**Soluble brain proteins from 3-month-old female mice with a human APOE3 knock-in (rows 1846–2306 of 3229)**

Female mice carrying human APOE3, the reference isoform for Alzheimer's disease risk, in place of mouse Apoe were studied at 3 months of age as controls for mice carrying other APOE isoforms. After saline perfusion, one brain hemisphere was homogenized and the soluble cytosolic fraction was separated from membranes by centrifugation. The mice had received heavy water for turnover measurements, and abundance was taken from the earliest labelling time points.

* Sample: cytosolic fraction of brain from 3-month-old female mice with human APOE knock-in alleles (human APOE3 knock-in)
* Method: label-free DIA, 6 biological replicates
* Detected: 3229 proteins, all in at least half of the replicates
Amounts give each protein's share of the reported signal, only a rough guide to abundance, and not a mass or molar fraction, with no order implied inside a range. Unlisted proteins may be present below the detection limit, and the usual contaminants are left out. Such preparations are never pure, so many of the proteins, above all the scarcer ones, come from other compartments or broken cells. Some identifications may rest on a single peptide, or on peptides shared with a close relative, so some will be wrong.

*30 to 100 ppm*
Aamdc (Mth938 domain-containing protein); Aarsd1 (Alanyl-tRNA editing protein Aarsd1); Aass (Alpha-aminoadipic semialdehyde synthase, mitochondrial); Abhd11 (sn-1-specific diacylglycerol lipase ABHD11); Abraxas2 (BRISC complex subunit Abraxas 2); Acad8 (Isobutyryl-CoA dehydrogenase, mitochondrial); Acadvl (Very long-chain specific acyl-CoA dehydrogenase, mitochondrial); Acan (Aggrecan core protein); Acot11 (Acyl-coenzyme A thioesterase 11); Actn2 (Alpha-actinin-2); Adam22 (Disintegrin and metalloproteinase domain-containing protein 22); Adcy5 (Adenylate cyclase type 5).
Agap2 (Arf-GAP with GTPase, ANK repeat and PH domain-containing protein 2); Agfg1 (Arf-GAP domain and FG repeat-containing protein 1); Agpat1 (1-acyl-sn-glycerol-3-phosphate acyltransferase alpha); Agpat3 (1-acyl-sn-glycerol-3-phosphate acyltransferase gamma); Ahsg (Alpha-2-HS-glycoprotein); Aida (Axin interactor, dorsalization-associated protein); Akt2 (RAC-beta serine/threonine-protein kinase); Akt3 (RAC-gamma serine/threonine-protein kinase); Aldh18a1 (Delta-1-pyrroline-5-carboxylate synthase); Aldh1a2 (Retinal dehydrogenase 2); Aldh3a2 (Aldehyde dehydrogenase family 3 member A2); Amdhd2 (N-acetylglucosamine-6-phosphate deacetylase).
Anxa7 (Annexin A7); Ap3m1 (AP-3 complex subunit mu-1); Apbb1 (Amyloid beta precursor protein binding family B member 1); App (Amyloid-beta precursor protein); Arhgdib (Rho GDP-dissociation inhibitor 2); Ark2n (Protein ARK2N); Arl6ip5 (PRA1 family protein 3); Arpin (Arpin); Asap2 (Arf-GAP with SH3 domain, ANK repeat and PH domain-containing protein 2); Ate1 (Arginyl-tRNA--protein transferase 1); Atg2b (Autophagy-related protein 2 homolog B); Atg4b (Cysteine protease ATG4B).
Atg7 (Ubiquitin-like modifier-activating enzyme ATG7); Atl2 (Atlastin-2); Atp1b3 (Sodium/potassium-transporting ATPase subunit beta-3); Atp4a (Potassium-transporting ATPase alpha chain 1); Atp5mg (ATP synthase F(0) complex subunit g, mitochondrial); Atp5pb (ATP synthase peripheral stalk subunit b, mitochondrial); Atp6ap2 (Renin receptor); Atxn2l (Ataxin-2-like protein); Babam2 (BRISC and BRCA1-A complex member 2); Bag5 (BAG family molecular chaperone regulator 5); Bcap31 (B-cell receptor-associated protein 31); Bcas1 (Breast carcinoma-amplified sequence 1 homolog).
Bcl2l1 (Bcl-2-like protein 1); Brcc3 (Lys-63-specific deubiquitinase BRCC36); Btbd8 (BTB/POZ domain-containing protein 8); Btf3 (Transcription factor BTF3); Cadm2 (Cell adhesion molecule 2); Calcoco1 (Calcium-binding and coiled-coil domain-containing protein 1); Camkk1 (Calcium/calmodulin-dependent protein kinase kinase 1); Cbs (Cystathionine beta-synthase); Cd200 (OX-2 membrane glycoprotein); Cda (Cytidine deaminase); Ces1c (Carboxylesterase 1C); Cfap418 (Cilia- and flagella-associated protein 418).
Cfdp1 (Craniofacial development protein 1); Chchd2 (Coiled-coil-helix-coiled-coil-helix domain-containing protein 2); Chl1 (Neural cell adhesion molecule L1-like protein); Chm (Rab proteins geranylgeranyltransferase component A 1); Chmp4b (Charged multivesicular body protein 4b); Cirbp (Cold-inducible RNA-binding protein); Clic4 (Chloride intracellular channel protein 4); Clns1a (Methylosome subunit pICln); Clpp (ATP-dependent Clp protease proteolytic subunit, mitochondrial); Clptm1 (Putative lipid scramblase CLPTM1); Cmpk2 (UMP-CMP kinase 2, mitochondrial); Copg1 (Coatomer subunit gamma-1).
Copz1 (Coatomer subunit zeta-1); Cox5a (Cytochrome c oxidase subunit 5A, mitochondrial); Cpm (Carboxypeptidase M); Cpne5 (Copine-5); Cpped1 (Serine/threonine-protein phosphatase CPPED1); Cpsf6 (Cleavage and polyadenylation specificity factor subunit 6); Cpt1c (Palmitoyl thioesterase CPT1C); Crtc1 (CREB-regulated transcription coactivator 1); Csk (Tyrosine-protein kinase CSK); Cstf2 (Cleavage stimulation factor subunit 2); Ctnnd2 (Catenin delta-2); Ctps1 (CTP synthase 1).
Ctsl (Procathepsin L); Cul4a (Cullin-4A); Cyb5a (Cytochrome b5); Dab2ip (Disabled homolog 2-interacting protein); Dbt (Lipoamide acyltransferase component of branched-chain alpha-keto acid dehydrogenase complex, mitochondrial); Dctn3 (Dynactin subunit 3); Dcun1d1 (DCN1-like protein 1); Dcxr (L-xylulose reductase); Ddhd2 (Triacylglycerol hydrolase DDHD2); Ddx17 (Probable ATP-dependent RNA helicase DDX17); Ddx39a (ATP-dependent RNA helicase DDX39A); Ddx42 (ATP-dependent RNA helicase DDX42).
Denr (Density-regulated protein); Dffa (DNA fragmentation factor subunit alpha); Dgkh (Diacylglycerol kinase eta); Dip2a (Disco-interacting protein 2 homolog A); Dlg3 (Disks large homolog 3); Dpp7 (Dipeptidyl peptidase 2); Dpp8 (Dipeptidyl peptidase 8); Dr1 (Protein Dr1); Dtna (Dystrobrevin alpha); Eci2 (Enoyl-CoA delta isomerase 2); Eef1e1 (Eukaryotic translation elongation factor 1 epsilon-1); Efl1 (Elongation factor-like GTPase 1).
Eif2a (Eukaryotic translation initiation factor 2A); Eif2b4 (Translation initiation factor eIF2B subunit delta); Eif2b5 (Translation initiation factor eIF2B subunit epsilon); Eif3m (Eukaryotic translation initiation factor 3 subunit M); Elp1 (Elongator complex protein 1); Elp3 (Elongator complex protein 3); Emsy (BRCA2-interacting transcriptional repressor EMSY); Enah (Protein enabled homolog); Epb41 (Protein 4.1); Eps15 (Epidermal growth factor receptor substrate 15); Ero1a (ERO1-like protein alpha); Etnppl (Ethanolamine-phosphate phospho-lyase).
Evl (Ena/VASP-like protein); Exoc1 (Exocyst complex component 1); Exoc7 (Exocyst complex component 7); Exoc8 (Exocyst complex component 8); Faah (Fatty-acid amide hydrolase 1); Fbxo21 (F-box only protein 21); Fbxo3 (F-box only protein 3); Fcsk (L-fucose kinase); Fdxr (NADPH:adrenodoxin oxidoreductase, mitochondrial); Fkbp1b (Peptidyl-prolyl cis-trans isomerase FKBP1B); Fkbp8 (Peptidyl-prolyl cis-trans isomerase FKBP8); Flna (Filamin-A).
Flot1 (Flotillin-1); Flot2 (Flotillin-2); Fnbp1 (Formin-binding protein 1); Fnta (Protein farnesyltransferase/geranylgeranyltransferase type-1 subunit alpha); Fsd1l (FSD1-like protein); Fxr1 (RNA-binding protein FXR1); Fxr2 (RNA-binding protein FXR2); G3bp1 (Ras GTPase-activating protein-binding protein 1); Gcn1 (Stalled ribosome sensor GCN1); Gdpd1 (Lysophospholipase D GDPD1); Gfpt1 (Glutamine--fructose-6-phosphate aminotransferase [isomerizing] 1); Gga3 (ADP-ribosylation factor-binding protein GGA3).
Gng2 (Guanine nucleotide-binding protein G(I)/G(S)/G(O) subunit gamma-2); Golt1b (Vesicle transport protein GOT1B); Gpd2 (Glycerol-3-phosphate dehydrogenase, mitochondrial); Grm2 (Metabotropic glutamate receptor 2); Grpel1 (GrpE protein homolog 1, mitochondrial); Gstt1 (Glutathione S-transferase theta-1); Gtpbp1 (GTP-binding protein 1); Gys1 (Glycogen [starch] synthase, muscle); H1-2 (Histone H1.2); Habp4 (Intracellular hyaluronan-binding protein 4); Haghl (Hydroxyacylglutathione hydrolase-like protein); Hdac2 (Histone deacetylase 2).
Hdac6 (Protein deacetylase HDAC6); Hdlbp (Vigilin); Hid1 (Protein HID1); Hikeshi (Protein Hikeshi); Hnrnph1 (Heterogeneous nuclear ribonucleoprotein H); Homer1 (Homer protein homolog 1); Hsd17b8 ((3R)-3-hydroxyacyl-CoA dehydrogenase); Hsdl2 (Hydroxysteroid dehydrogenase-like protein 2); Htra2 (Serine protease HTRA2, mitochondrial); Inf2 (Inverted formin-2); Ipo4 (Importin-4); Iqgap1 (Ras GTPase-activating-like protein IQGAP1).
Isca1 (Iron-sulfur cluster assembly 1 homolog, mitochondrial); Isoc2a (Isochorismatase domain-containing protein 2A); Katnb1 (Katanin p80 WD40 repeat-containing subunit B1); Kcnab2 (Voltage-gated potassium channel subunit beta-2); Kcnj10 (ATP-sensitive inward rectifier potassium channel 10); Kgd4 (Alpha-ketoglutarate dehydrogenase component 4); Khdrbs1 (KH domain-containing, RNA-binding, signal transduction-associated protein 1); Kifap3 (Kinesin-associated protein 3); Kifbp (KIF-binding protein); Klc4 (Kinesin light chain 4); Kpna4 (Importin subunit alpha-3); Kyat1 (Kynurenine--oxoglutarate transaminase 1).
L1cam (Neural cell adhesion molecule L1); Lamp1 (Lysosome-associated membrane glycoprotein 1); Lamtor5 (Ragulator complex protein LAMTOR5); Lsamp (Limbic system-associated membrane protein); Lsm8 (U6 snRNA-associated Sm-like protein LSm8); Lyplal1 (Lysophospholipase-like protein 1); Lyst (Lysosomal-trafficking regulator); Lztfl1 (Leucine zipper transcription factor-like protein 1); Manf (Mesencephalic astrocyte-derived neurotrophic factor); Map7 (Ensconsin); Mapk8ip3 (C-Jun-amino-terminal kinase-interacting protein 3); Mapk9 (Mitogen-activated protein kinase 9).
Mark2 (Serine/threonine-protein kinase MARK2); Mccc2 (Methylcrotonoyl-CoA carboxylase beta chain, mitochondrial); Mcee (Methylmalonyl-CoA epimerase, mitochondrial); Mecr (Enoyl-[acyl-carrier-protein] reductase, mitochondrial); Metap2 (Methionine aminopeptidase 2); Mlec (Malectin); Mms19 (MMS19 nucleotide excision repair protein homolog); Mog (Myelin-oligodendrocyte glycoprotein); Mri1 (Methylthioribose-1-phosphate isomerase); Mrpl12 (Large ribosomal subunit protein bL12m); Ms4a1 (B-lymphocyte antigen CD20); Mvk (Mevalonate kinase).
Myh14 (Myosin-14); Naa15 (N-alpha-acetyltransferase 15, NatA auxiliary subunit); Ndufa8 (NADH dehydrogenase [ubiquinone] 1 alpha subcomplex subunit 8); Ndufs3 (NADH dehydrogenase [ubiquinone] iron-sulfur protein 3, mitochondrial); Ndufv1 (NADH dehydrogenase [ubiquinone] flavoprotein 1, mitochondrial); Ndufv2 (NADH dehydrogenase [ubiquinone] flavoprotein 2, mitochondrial); Nedd4 (E3 ubiquitin-protein ligase NEDD4); Nfs1 (Cysteine desulfurase); Nhlrc2 (NHL repeat-containing protein 2); Nipsnap3b (Protein NipSnap homolog 3B); Nol3 (Nucleolar protein 3); Nova1 (RNA-binding protein Nova-1).
Nrbp1 (Nuclear receptor-binding protein); Nrxn1 (Neurexin-1); Nt5m (5'(3')-deoxyribonucleotidase, mitochondrial); Nucb1 (Nucleobindin-1); Nudcd1 (NudC domain-containing protein 1); Nudt21 (Cleavage and polyadenylation specificity factor subunit 5); Otud6b (Deubiquitinase OTUD6B); Pacs2 (Phosphofurin acidic cluster sorting protein 2); Pam (Peptidyl-glycine alpha-amidating monooxygenase); Pbp2 (Phosphatidylethanolamine-binding protein 2); Pclo (Protein piccolo); Pcsk1n (ProSAAS).
Pcyox1l (Prenylcysteine oxidase 1-like); Pde10a (cAMP and cAMP-inhibited cGMP 3',5'-cyclic phosphodiesterase 10A); Pde12 (2',5'-phosphodiesterase 12); Pde1c (Dual specificity calcium/calmodulin-dependent 3',5'-cyclic nucleotide phosphodiesterase 1C); Pde4a (3',5'-cyclic-AMP phosphodiesterase 4A); Pef1 (Peflin); Pgrmc2 (Membrane-associated progesterone receptor component 2); Phka1 (Phosphorylase b kinase regulatory subunit alpha, skeletal muscle isoform); Pi4ka (Phosphatidylinositol 4-kinase alpha); Pitpnm2 (Membrane-associated phosphatidylinositol transfer protein 2); Pitrm1 (Presequence protease, mitochondrial); Pkig (cAMP-dependent protein kinase inhibitor gamma).
Pklr (Pyruvate kinase PKLR); Plbd2 (Putative phospholipase B-like 2); Plcb3 (1-phosphatidylinositol 4,5-bisphosphate phosphodiesterase beta-3); Plpp3 (Phospholipid phosphatase 3); Plxna1 (Plexin-A1); Pmpca (Mitochondrial-processing peptidase subunit alpha); Ppat (Amidophosphoribosyltransferase); Ppfia2 (Liprin-alpha-2); Ppp1cc (Serine/threonine-protein phosphatase PP1-gamma catalytic subunit); Ppp1r12c (Protein phosphatase 1 regulatory subunit 12C); Ppp2r2d (Serine/threonine-protein phosphatase 2A 55 kDa regulatory subunit B delta isoform); Ppp3r2 (Calcineurin subunit B type 2).
Ppp6c (Serine/threonine-protein phosphatase 6 catalytic subunit); Ppp6r2 (Serine/threonine-protein phosphatase 6 regulatory subunit 2); Ppp6r3 (Serine/threonine-protein phosphatase 6 regulatory subunit 3); Prkca (Protein kinase C alpha type); Prkra (Interferon-inducible double-stranded RNA-dependent protein kinase activator A); Prmt8 (Protein arginine N-methyltransferase 8); Prpf19 (Pre-mRNA-processing factor 19); Prrc1 (Protein PRRC1); Prrc2a (Protein PRRC2A); Prrc2c (Protein PRRC2C); Prune2 (Protein prune homolog 2); Psmb8 (Proteasome subunit beta type-8).
Psme2 (Proteasome activator complex subunit 2); Psmf1 (Proteasome inhibitor PI31 subunit); Psmg1 (Proteasome assembly chaperone 1); Pten (Phosphatidylinositol 3,4,5-trisphosphate 3-phosphatase and dual-specificity protein phosphatase PTEN); Ptpn23 (Tyrosine-protein phosphatase non-receptor type 23); Ptprd (Receptor-type tyrosine-protein phosphatase delta); Qki (KH domain-containing RNA-binding protein QKI); Rab11fip5 (Rab11 family-interacting protein 5); Rab12 (Ras-related protein Rab-12); Rab35 (Ras-related protein Rab-35); Rabep1 (Rab GTPase-binding effector protein 1); Rabepk (Rab9 effector protein with kelch motifs).
Rabgef1 (Rab5 GDP/GTP exchange factor); Rad23a (UV excision repair protein RAD23 homolog A); Rangap1 (Ran GTPase-activating protein 1); Rbm12 (RNA-binding protein 12); Rbm3 (RNA-binding protein 3); Rbmx (RNA-binding motif protein, X chromosome); Rdx (Radixin); Reep2 (Receptor expression-enhancing protein 2); Rexo2 (Oligoribonuclease, mitochondrial); Rhob (Rho-related GTP-binding protein RhoB); Rimoc1 (RAB7A-interacting MON1-CCZ1 complex subunit 1); Rlbp1 (Retinaldehyde-binding protein 1).
Rnf214 (RING finger protein 214); Rpl19 (Large ribosomal subunit protein eL19); Rpl22l1 (Ribosomal protein eL22-like 1); Rpl28 (Large ribosomal subunit protein eL28); Rps15 (Small ribosomal subunit protein uS19); Rps27 (Small ribosomal subunit protein eS27); Rps5 (Small ribosomal subunit protein uS7); RtcA (RNA 3'-terminal phosphate cyclase); Rundc3a (RUN domain-containing protein 3A); Samhd1 (Deoxynucleoside triphosphate triphosphohydrolase SAMHD1); Sar1b (Small COPII coat GTPase SAR1B); Sardh (Sarcosine dehydrogenase, mitochondrial).
Sarnp (SAP domain-containing ribonucleoprotein); Scai (Protein SCAI); Sccpdh (Saccharopine dehydrogenase-like oxidoreductase); Scly (Selenocysteine lyase); Sdhb (Succinate dehydrogenase [ubiquinone] iron-sulfur subunit, mitochondrial); Sephs1 (Selenide, water dikinase 1); Sf3b1 (Splicing factor 3B subunit 1); Skic8 (Superkiller complex protein 8); Slc9a1 (Sodium/hydrogen exchanger 1); Snrpa1 (U2 small nuclear ribonucleoprotein A'); Snrpb (Small nuclear ribonucleoprotein-associated protein B); Snx16 (Sorting nexin-16).
Snx17 (Sorting nexin-17); Sort1 (Sortilin); Spata13 (Spermatogenesis-associated protein 13); Sptb (Spectrin beta chain, erythrocytic); Srgap2 (SLIT-ROBO Rho GTPase-activating protein 2); Srp54 (Signal recognition particle subunit SRP54); Srpk2 (SRSF protein kinase 2); Srsf5 (Serine/arginine-rich splicing factor 5); Stx16 (Syntaxin-16); Supt5h (Transcription elongation factor SPT5); Tango2 (Transport and Golgi organization 2 homolog); Tbc1d9b (TBC1 domain family member 9B).
Tbcc (Tubulin-specific chaperone C); Tbcd (Tubulin-specific chaperone D); Tceal5 (Transcription elongation factor A protein-like 5); Tfrc (Transferrin receptor protein 1); Tgm2 (Protein-glutamine gamma-glutamyltransferase 2); Tial1 (Nucleolysin TIAR); Timm44 (Mitochondrial import inner membrane translocase subunit TIM44); Tm9sf2 (Transmembrane 9 superfamily member 2); Tmem163 (Transmembrane protein 163); Tmem35a (Novel acetylcholine receptor chaperone); Tmsb4x (Thymosin beta-4); Tp53bp1 (TP53-binding protein 1).
Tpm4 (Tropomyosin alpha-4 chain); Tpmt (Thiopurine S-methyltransferase); Trappc1 (Trafficking protein particle complex subunit 1); Trappc11 (Trafficking protein particle complex subunit 11); Trappc4 (Trafficking protein particle complex subunit 4); Trim9 (E3 ubiquitin-protein ligase TRIM9); Trio (Triple functional domain protein); Trmt112 (Multifunctional methyltransferase subunit TRM112-like protein); Tsc22d1 (TSC22 domain family protein 1); Tsfm (Elongation factor Ts, mitochondrial); Tspan7 (Tetraspanin-7); Ttc39c (Tetratricopeptide repeat protein 39C).
Ttl (Tubulin--tyrosine ligase); Txn2 (Thioredoxin, mitochondrial); Txndc5 (Thioredoxin domain-containing protein 5); Ube2d1 (Ubiquitin-conjugating enzyme E2 D1); Ube2z (Ubiquitin-conjugating enzyme E2 Z); Ube4b (Ubiquitin conjugation factor E4 B); Ublcp1 (Ubiquitin-like domain-containing CTD phosphatase 1); Ubqln4 (Ubiquilin-4); Umps (Uridine 5'-monophosphate synthase); Unc13a (Protein unc-13 homolog A); Uros (Uroporphyrinogen-III synthase); Usp9y (Ubiquitin carboxyl-terminal hydrolase 9Y).
Vps13a (Intermembrane lipid transfer protein VPS13A); Vps4b (Vacuolar protein sorting-associated protein 4B); Vta1 (Vacuolar protein sorting-associated protein VTA1 homolog); Wdfy3 (WD repeat and FYVE domain-containing protein 3); Wdr26 (WD repeat-containing protein 26); Wdr77 (Methylosome protein WDR77); Wipf2 (WAS/WASL-interacting protein family member 2); Xpo5 (Exportin-5); Zer1 (Protein zer-1 homolog); Zyx (Zyxin).

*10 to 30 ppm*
Acap2 (Arf-GAP with coiled-coil, ANK repeat and PH domain-containing protein 2); Acsf3 (Malonate--CoA ligase ACSF3, mitochondrial); Amer2 (APC membrane recruitment protein 2); Apba2 (Amyloid-beta A4 precursor protein-binding family A member 2); Arhgap22 (Rho GTPase-activating protein 22); Arl8b (ADP-ribosylation factor-like protein 8B); Arpc1b (Actin-related protein 2/3 complex subunit 1B); Atp2a1 (Sarcoplasmic/endoplasmic reticulum calcium ATPase 1); Atp5mf (ATP synthase F(0) complex subunit f, mitochondrial); Bdh1 (D-beta-hydroxybutyrate dehydrogenase, mitochondrial); Bsg (Basigin); Camsap2 (Calmodulin-regulated spectrin-associated protein 2); Cast (Calpastatin); Cat (Catalase); Cdc42bpa (Serine/threonine-protein kinase MRCK alpha); Cetn2 (Centrin-2); Copg2 (Coatomer subunit gamma-2); Cops7b (COP9 signalosome complex subunit 7b); Cyld (Ubiquitin carboxyl-terminal hydrolase CYLD); Cyp46a1 (Cholesterol 24-hydroxylase); Dazap1 (DAZ-associated protein 1); Dguok (Deoxyguanosine kinase, mitochondrial).
Dnajc7 (DnaJ homolog subfamily C member 7); Eif1b (Eukaryotic translation initiation factor 1b); Exoc4 (Exocyst complex component 4); Fis1 (Mitochondrial fission 1 protein); Fxn (Frataxin, mitochondrial); Gabarapl1 (Gamma-aminobutyric acid receptor-associated protein-like 1); Gbf1 (Golgi-specific brefeldin A-resistance guanine nucleotide exchange factor 1); Gnas (Guanine nucleotide-binding protein G(s) subunit alpha isoforms short); Gnat2 (Guanine nucleotide-binding protein G(t) subunit alpha-2); Gpcpd1 (Glycerophosphocholine phosphodiesterase GPCPD1); Gpsm1 (G-protein-signaling modulator 1); Gstk1 (Glutathione S-transferase kappa 1); Hddc2 (5'-deoxynucleotidase HDDC2); Heatr5b (HEAT repeat-containing protein 5B); Hectd3 (E3 ubiquitin-protein ligase HECTD3); Hmbs (Porphobilinogen deaminase); Hnrnpul1 (Heterogeneous nuclear ribonucleoprotein U-like protein 1); Impdh1 (Inosine-5'-monophosphate dehydrogenase 1); Iqsec3 (IQ motif and SEC7 domain-containing protein 3); Kcmf1 (E3 ubiquitin-protein ligase KCMF1); Kpna6 (Importin subunit alpha-7); Krt19 (Keratin, type I cytoskeletal 19).
Ktn1 (Kinectin); Lsm4 (U6 snRNA-associated Sm-like protein LSm4); Mboat7 (Membrane-bound acylglycerophosphatidylinositol O-acyltransferase MBOAT7); Mcrip1 (Mapk-regulated corepressor-interacting protein 1); Memo1 (Protein MEMO1); Nudt10 (Diphosphoinositol polyphosphate phosphohydrolase 3-alpha); Nup85 (Nuclear pore complex protein Nup85); Osgep (tRNA N6-adenosine threonylcarbamoyltransferase); Oxsm (3-oxoacyl-[acyl-carrier-protein] synthase, mitochondrial); Pdk1 ([Pyruvate dehydrogenase (acetyl-transferring)] kinase isozyme 1, mitochondrial); Pdk2 ([Pyruvate dehydrogenase (acetyl-transferring)] kinase isozyme 2, mitochondrial); Pdlim5 (PDZ and LIM domain protein 5); Pir (Pirin); Plk1 (Serine/threonine-protein kinase PLK1); Pls1 (Plastin-1); Ppp1r21 (Protein phosphatase 1 regulatory subunit 21); Ppp6r1 (Serine/threonine-protein phosphatase 6 regulatory subunit 1); Prps2 (Ribose-phosphate pyrophosphokinase 2); Ptgr3 (Prostaglandin reductase-3); Puf60 (Poly(U)-binding-splicing factor PUF60); Pym1 (Partner of Y14 and mago); Rab8a (Ras-related protein Rab-8A).
Rab8b (Ras-related protein Rab-8B); Rbmxl1 (RNA binding motif protein, X-linked-like-1); Rfk (Riboflavin kinase); Sbds (Ribosome maturation protein SBDS); Sec16a (Protein transport protein Sec16A); Serpina1c (Alpha-1-antitrypsin 1-3); Serpinh1 (Serpin H1); Slc12a2 (Solute carrier family 12 member 2); Slc1a4 (Neutral amino acid transporter A); Slc7a14 (Solute carrier family 7 member 14); Smcr8 (Guanine nucleotide exchange protein SMCR8); Snrpg (Small nuclear ribonucleoprotein G); Srcin1 (SRC kinase signaling inhibitor 1); Srrm2 (Serine/arginine repetitive matrix protein 2); Stat3 (Signal transducer and activator of transcription 3); Sumo2 (Small ubiquitin-related modifier 2); Syngap1 (Ras/Rap GTPase-activating protein SynGAP); Syt7 (Synaptotagmin-7); Tmed2 (Transmembrane emp24 domain-containing protein 2); Ube2r2 (Ubiquitin-conjugating enzyme E2 R2); Usp24 (Ubiquitin carboxyl-terminal hydrolase 24); Vps35l (VPS35 endosomal protein-sorting factor-like).
Washc2 (WASH complex subunit 2); Zfyve1 (Zinc finger FYVE domain-containing protein 1); Zyg11b (Protein zyg-11 homolog B).